SUGP1 – SURP and G-patch domain-containing protein 1 in Homo sapiens (entries 1 to 241 of 483)

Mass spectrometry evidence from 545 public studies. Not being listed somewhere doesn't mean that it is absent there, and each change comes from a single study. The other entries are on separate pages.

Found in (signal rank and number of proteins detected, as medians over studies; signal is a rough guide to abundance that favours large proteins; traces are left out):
EBC-1 cells [#210 of 7100 (1 study)]
mammary xenograft tumor (Homo sapiens with Mus musculus) [#690 of 8100 (1 study)]
RC-K8 cells [#820 of 7800 (1 study)]
NCI-H929 cells [#1000 of 8500 (1 study)]
colon cancer cells [#890 of 6100 (1 study)]
JJN-3 cells [#1100 of 8400 (1 study)]
HaCaT cells (Homo sapiens with Human alphaherpesvirus 1) [#990 of 5800 (1 study)]
HCT-15 cells [#1000 of 5900 (2 studies, 620 to 1400)]
OCI-Ly1 cells [#1400 of 7900 (1 study)]
fibroblasts (Homo sapiens with Human betaherpesvirus 5) [#1300 of 6900 (1 study)]
MEL202 R625G-DEG cells [#1500 of 7900 (1 study)]
Merkel cell carcinoma xenograft tumor (Homo sapiens with Mus musculus) [#1800 of 11000 (1 study)]
LM2 cells [#1500 of 7400 (1 study)]
Hs 578T cells [#1300 of 5500 (1 study)]
fibroblasts (Homo sapiens with Murine respirovirus) [#1600 of 7300 (1 study)]
cancer cell lines [#1600 of 6900 (2 studies)]
iPSC-derived neural cells [#1700 of 8300 (1 study)]
TEX cells [#1600 of 6800 (1 study)]
Flp-In T-REx 293 cells [#1800 of 8300 (1 study)]
cultured breast cell line [#1600 of 6900 (1 study)]
embryoid bodies [#1700 of 7200 (1 study)]
SNU-C5 cells (Homo sapiens with Escherichia coli) [#2000 of 9100 (1 study)]
T-ALL cells [#1800 of 7500 (1 study)]
cerebral organoids [#1700 of 6500 (4 studies, 1000 to 5100)]
NALM-6 cells [#1900 of 8100 (1 study)]
SNU-C5 cells [#1900 of 8000 (1 study)]
cervical squamous cell carcinoma cells [#1700 of 6300 (1 study)]
1BR3-hTERT cells [#1900 of 7400 (1 study)]
naive pluripotent stem cells [#1500 of 4300 (1 study)]
urothelial cells (Homo sapiens with BK polyomavirus) [#2000 of 7500 (1 study)]
Huh7 cells (Homo sapiens with MERS coronavirus) [#2000 of 6900 (1 study)]
D283 Med cells [#2300 of 9600 (1 study)]
urothelial cells [#2100 of 7500 (1 study)]
ovarian clear cell carcinoma cells [#1900 of 6100 (1 study)]
Caco-2 cells [#2100 of 7100 (2 studies, 1400 to 2700)]
iPSC-derived neuronal cells [#2200 of 7600 (1 study)]
BeWo b30 cells [#1600 of 4000 (1 study)]
kidney [#2000 of 6400 (1 study)]
1321N1 cells [#2600 of 11000 (1 study)]
renal proximal tubular epithelial cells (Homo sapiens with BK polyomavirus) [#2200 of 7500 (1 study)]
renal proximal tubular epithelial cells [#2200 of 7500 (1 study)]
A549 cells (Homo sapiens with Simian adenovirus Y25 with Severe acute respiratory syndrome coronavirus 2) [#2000 of 6400 (1 study)]
soleus muscle [#1900 of 5800 (1 study)]
NCI-H1568 cells [#2100 of 7200 (1 study)]
fibroblasts [#2200 of 7300 (3 studies, 1600 to 3100)]
BT-20 cells [#2300 of 8100 (1 study)]
osteosarcoma cells [#2200 of 7100 (1 study)]
HL-60 cells [#1900 of 5400 (3 studies, 1500 to 2300)]
QH cells [#1600 of 3500 (1 study)]
CD4+ T cells [#2400 of 7700 (2 studies, 2000 to 2700)]
giant cell tumor of bone cells [#2300 of 7000 (1 study)]
TIG-3 cells [#2200 of 6700 (1 study)]
ARPE-19 cells [#2500 of 8300 (1 study)]
KBM-7 cells [#2400 of 7500 (1 study)]
LNCaP AI cells [#2300 of 6700 (1 study)]
iPSC-derived retinal pigment epithelium [#2400 of 7600 (1 study)]
K029A cells [#2300 of 6600 (1 study)]
SW620 cells [#2300 of 6800 (3 studies, 2200 to 3100)]
Flp-In 293 cells [#2500 of 7700 (1 study)]
HFFF-TERT fibroblasts [#2400 of 6900 (2 studies)]
MCF7 and T47D cells [#2500 of 7400 (1 study)]
lymphoma cell lines [#2800 of 9100 (1 study)]
SW1990 cells [#2500 of 7000 (1 study)]
A549-hACE2 cells [#2500 of 6700 (1 study)]
T-REx-293 cells [#2500 of 7100 (2 studies, 1600 to 3400)]
MIA PaCa-2 cells [#2400 of 6500 (6 studies, 1500 to 4100)]
HFFF-TERT fibroblasts (Homo sapiens with Vaccinia virus) [#2500 of 6900 (2 studies)]
A549-hACE2 cells (Homo sapiens with Severe acute respiratory syndrome coronavirus 2) [#2500 of 6700 (1 study)]
foreskin fibroblasts [#2600 of 7200 (1 study)]
KM12C cells [#2500 of 6800 (1 study)]
MFM223 and MDA-MB-231 cells [#2500 of 6900 (1 study)]
RCC4 cells [#2400 of 6300 (1 study)]
MDA-MB-231-LM2 cells [#2300 of 5600 (1 study)]
fibroblasts (Homo sapiens with human cytomegalovirus) [#2500 of 6600 (1 study)]
neural progenitor cells [#2600 of 7300 (3 studies, 1900 to 3000)]
GP2d cells [#2400 of 6200 (1 study)]
glioblastoma cells [#2900 of 8700 (2 studies, 2500 to 3300)]
293T cells [#2700 of 7600 (1 study)]
293T cells (Homo sapiens with Severe acute respiratory syndrome coronavirus 2) [#2700 of 7600 (1 study)]
bone marrow mesenchymal stem cells [#2600 of 7100 (1 study)]
Huh7 cells (Homo sapiens with Severe acute respiratory syndrome coronavirus 2) [#2700 of 7600 (1 study)]
telencephalic organoids [#2400 of 5900 (1 study)]
BT-549 cells [#2600 of 7000 (3 studies, 2000 to 4500)]
Huh7 cells (Homo sapiens with SARS coronavirus) [#2500 of 6500 (1 study)]
A549-ACE2 cells [#2400 of 5700 (2 studies, 1500 to 3200)]
SK-MEL-28 cells [#3300 of 11000 (1 study)]
THP-1 macrophages [#2500 of 6300 (2 studies, 2000 to 3000)]
Ishikawa cells [#2600 of 6800 (1 study)]
LGG275 astrocytoma cells [#2300 of 5300 (1 study)]
OV231 cells [#2700 of 7200 (1 study)]
22Rv1 cells [#2600 of 6300 (4 studies, 1600 to 4600)]
embryonic stem cells [#2700 of 7200 (5 studies, 1800 to 3500)]
HFFF2 cells (Homo sapiens with Human betaherpesvirus 5) [#2700 of 6800 (1 study)]
N/TERT-1 keratinocytes [#2700 of 6900 (1 study)]
neural stem cells [#3000 of 8400 (2 studies, 2800 to 3100)]
Huh7 cells [#2800 of 7500 (8 studies, middle half 2600 to 3400)]
DAOY cells [#2700 of 7000 (1 study)]
trophectoderm-like cells [#3000 of 8600 (1 study)]
U937 cells [#2500 of 5800 (5 studies, 1900 to 3000)]
MOLT-4 cells [#2400 of 5600 (2 studies, 2200 to 2700)]
KM12 cells [#2700 of 6700 (1 study)]
U1 cells (Homo sapiens with Human immunodeficiency virus 1) [#2600 of 6400 (1 study)]
mammary epithelial and breast cancer cell lines [#2200 of 4300 (1 study)]
testis [#2500 of 5700 (1 study)]
A549-ACE2 cells (Homo sapiens with Severe acute respiratory syndrome coronavirus 2) [#2500 of 5700 (2 studies, 1700 to 3300)]
SW480 cells [#2800 of 6900 (7 studies, 1100 to 4700)]
PEO1 cells [#2600 of 6300 (1 study)]
OVCAR-8 cells [#2700 of 6600 (1 study)]
KM12L4a cells [#2500 of 5600 (1 study)]
A375 cells [#2700 of 6500 (8 studies, middle half 2500 to 3100)]
mobilized peripheral blood CD34+ cells [#3100 of 8300 (1 study)]
KM12SM cells [#2800 of 6700 (1 study)]
CD4+CCR6+ T cells [#2400 of 5000 (1 study)]
colorectal cancer organoids [#2700 of 6300 (2 studies, 2100 to 3300)]
SU.86.86 cells [#3000 of 7900 (1 study)]
Kasumi-1 cells [#2300 of 4500 (3 studies, 1400 to 3300)]
iPSC-derived microglia [#2700 of 6500 (1 study)]
leukemic stem/progenitor cells [#3000 of 7800 (1 study)]
HEK293 cells [#2900 of 7100 (30 studies, middle half 2500 to 3500)]
PC-3 cells [#3000 of 7500 (4 studies, 65 to 4800)]
SUM159PT cells [#2700 of 6000 (4 studies, 2200 to 3300)]
C-28/I2 cells [#2100 of 3800 (1 study)]
HCT116 cells [#2700 of 6000 (23 studies, middle half 2000 to 2900)]
cultured cancer cells [#3200 of 8300 (1 study)]
Caco-2 cells (Homo sapiens with Severe acute respiratory syndrome coronavirus 2) [#2700 of 6100 (2 studies, 2700 to 2800)]
NT2-D1 cells [#2400 of 4800 (1 study)]
MDA-MB-468 cells [#2700 of 6200 (4 studies, 2200 to 2900)]
KYSE-270 cells [#3200 of 8300 (1 study)]
hESC-derived organoids [#3000 of 7200 (1 study)]
SNU-387 cells [#2800 of 6300 (2 studies, 1900 to 3700)]
EA.hy926 cells [#3100 of 7900 (2 studies, 2900 to 3400)]
tumor [#2800 of 6200 (1 study)]
OCI-AML3 cells [#2500 of 5200 (2 studies, 1900 to 3200)]
HFFF-TERT fibroblasts (Homo sapiens with Human betaherpesvirus 5) [#3000 of 7000 (2 studies)]
MV4-11 cells [#2800 of 6300 (6 studies, 2300 to 4400)]
H460 cells [#2900 of 6500 (1 study)]
KG-1a cells [#2700 of 6000 (1 study)]
SK-BR-3 cells [#2700 of 5700 (2 studies, 2100 to 3300)]
A431 cells [#3200 of 8000 (2 studies, 2500 to 3900)]
SH-SY5Y cells [#3100 of 7500 (11 studies, middle half 2900 to 3500)]
BJ-5ta cells [#2900 of 6400 (1 study)]
Mast97 cells [#3400 of 8700 (1 study)]
COR-L24 cells [#3300 of 8500 (1 study)]
A549 cells (Homo sapiens with Influenza A virus) [#3400 of 8800 (2 studies, 3100 to 3700)]
RKO cells [#2900 of 6500 (6 studies, 2200 to 3400)]
SK-MEL-147 cells [#3300 of 8000 (1 study)]
luminal progenitor cells [#2800 of 5800 (1 study)]
induced neurons [#3000 of 6700 (4 studies, 1200 to 4700)]
HAP1 cells [#3100 of 7100 (9 studies, middle half 2500 to 3700)]
AsPC-1 cells [#3000 of 6700 (1 study)]
MAST109 cells [#3500 of 8700 (1 study)]
Jurkat cells [#3000 of 6500 (13 studies, middle half 2500 to 3200)]
HMC3 cells [#3300 of 8100 (2 studies, 3200 to 3500)]
THP-1 cells [#2900 of 6100 (8 studies, middle half 2500 to 3200)]
OV81.2 cells [#3200 of 7200 (1 study)]
HT-1080 cells [#3500 of 8500 (2 studies, 3300 to 3700)]
Calu-3 cells (Homo sapiens with Severe acute respiratory syndrome coronavirus 2) [#3200 of 7400 (3 studies, 2900 to 4100)]
MDA-MB-231 cells [#3000 of 6200 (17 studies, middle half 2400 to 3400)]
iPSC-derived dopaminergic neurons [#3500 of 8800 (1 study)]
peripheral blood AML blasts [#2800 of 5500 (1 study)]
LS180 cells [#3900 of 11000 (1 study)]
A549 cells [#3300 of 7400 (15 studies, middle half 2800 to 3900)]
U2OS cells [#3300 of 7400 (9 studies, middle half 2700 to 4000)]
HT-29 cells [#3400 of 8300 (4 studies, 1700 to 5300)]
HFFF2 cells [#3100 of 6700 (1 study)]
A2780 cells [#3000 of 6100 (4 studies, 1200 to 4000)]
RS4;11 cells [#2900 of 5800 (1 study)]
THP-1 macrophages (Homo sapiens with Vaccinia virus) [#3200 of 7200 (1 study)]
HEK293 Flp-In cells [#3500 of 8400 (1 study)]
kidney tubular epithelial cells [#3700 of 9200 (1 study)]
stem cell-derived islets [#2600 of 4700 (1 study)]
hTERT RPE-1 cells [#3400 of 7800 (2 studies, 2700 to 4100)]
SK-MEL-239 cells [#2600 of 4700 (1 study)]
neurons [#2900 of 5800 (1 study)]
pancreatic cancer cell lines [#2300 of 3500 (1 study)]
CD34+ hematopoietic stem/progenitor cells [#3200 of 7000 (1 study)]
NB4 cells [#3000 of 6000 (1 study)]
SK-MEL-2 cells [#3100 of 6600 (1 study)]
dermal fibroblasts [#2900 of 5800 (4 studies, 410 to 5200)]
OCI-AML5 cells [#3000 of 5900 (1 study)]
MCF-7 cells [#3100 of 6600 (17 studies, middle half 2300 to 3800)]
SaOS-2 cells [#2800 of 5400 (2 studies, 2200 to 3500)]
aortic smooth muscle cells [#2800 of 5300 (1 study)]
medulloblastoma [#3400 of 7700 (2 studies, 3300 to 3500)]
HEK293T cells [#3200 of 6700 (22 studies, middle half 2300 to 3600)]
trophoblast stem cells [#2800 of 5200 (2 studies, 2300 to 3400)]
SIG-M5 cells [#3000 of 5800 (1 study)]
mesenchymal stem cells [#3200 of 6900 (2 studies, 2300 to 4200)]
double-positive cells [#3000 of 5800 (1 study)]
HPAC cells [#3100 of 6100 (1 study)]
SD-1 cells [#3000 of 5700 (1 study)]
medulloblastoma tumor [#3600 of 8300 (1 study)]
osteoblasts [#3300 of 7100 (1 study)]
UT-7 cells [#3000 of 5900 (1 study)]
LX-2 cells [#3300 of 7300 (2 studies, 2400 to 4300)]
BLM cells [#3400 of 7700 (1 study)]
Calu-3 cells [#3400 of 7400 (2 studies, 2700 to 4100)]
pericytes (Homo sapiens with Severe acute respiratory syndrome coronavirus 2) [#3200 of 6500 (1 study)]
NB1 cells [#3600 of 8300 (2 studies, 2700 to 4500)]
T cells [#2700 of 4700 (2 studies, 2500 to 3000)]
Ewing sarcoma xenograft tumors (Homo sapiens with Mus musculus) [#3000 of 5600 (1 study)]
SK-N-BE(2) cells (Homo sapiens with Human alphaherpesvirus 3) [#3000 of 5600 (1 study)]
SK-OV-3 cells [#2500 of 3900 (1 study)]
OVCAR-3 cells [#3700 of 8700 (2 studies, 3000 to 4400)]
HUVEC-CS cells [#3100 of 5900 (1 study)]
glioma stem cells [#3700 of 8500 (2 studies, 3500 to 3900)]
MM.1S cells [#3300 of 6800 (5 studies, 1800 to 3600)]
SEM cells [#3600 of 8100 (1 study)]
NCI-H1975 cells [#3600 of 7900 (1 study)]
colorectal adenoma [#3200 of 6300 (2 studies, 2200 to 4200)]
pericytes (Homo sapiens with Human immunodeficiency virus 1 with Severe acute respiratory syndrome coronavirus 2) [#3300 of 6500 (1 study)]
PANC-1 cells [#3600 of 7800 (3 studies, 1900 to 4000)]
retinal pigment epithelium [#3400 of 7100 (1 study)]
HaCaT cells [#3700 of 8400 (3 studies, 1000 to 4000)]
AMO-1 cells [#3000 of 5300 (1 study)]
acute myeloid leukemia cells [#2700 of 4300 (1 study)]
AML cells [#3200 of 6000 (3 studies, 2200 to 3800)]
CD8+ CAR-T cells [#3300 of 6400 (1 study)]
PSN1 cells [#3900 of 8900 (1 study)]
Mono-Mac-6 cells [#3200 of 6000 (1 study)]
LP-1 cells [#3700 of 8100 (1 study)]
gastric cancer cell lines [#3600 of 7500 (1 study)]
peripheral blood leukemia cells [#3100 of 5600 (3 studies, 2700 to 3600)]
MD55A3 cells [#3600 of 7700 (1 study)]
KCNR cells [#3800 of 8700 (1 study)]
EOL-1 cells [#3200 of 5900 (1 study)]
PL-21 cells [#3100 of 5700 (1 study)]
GSC456 glioblastoma stem cells [#3500 of 7000 (1 study)]
SK-N-BE(2) cells [#3400 of 6600 (2 studies, 2800 to 3900)]
U-87 MG cells [#3700 of 7900 (2 studies, 3600 to 3800)]
induced pluripotent stem cells [#3700 of 7800 (13 studies, middle half 3000 to 4100)]
HEK293A cells [#2700 of 4400 (1 study)]
K562 cells [#3500 of 6900 (16 studies, middle half 2600 to 3900)]
BE(2)-C cells [#3600 of 7400 (1 study)]
HEL cells [#3100 of 5500 (1 study)]
MOLM-13 cells [#3700 of 7600 (2 studies, 3300 to 4000)]
OCI-AML2 cells [#3000 of 5200 (2 studies, 3000 to 3100)]
A375R cells [#3200 of 5600 (1 study)]
SW1463 cells [#3900 of 8600 (1 study)]
OPM-2 cells [#3800 of 8100 (1 study)]
RPMI-8226 cells [#3300 of 6200 (2 studies, 3200 to 3400)]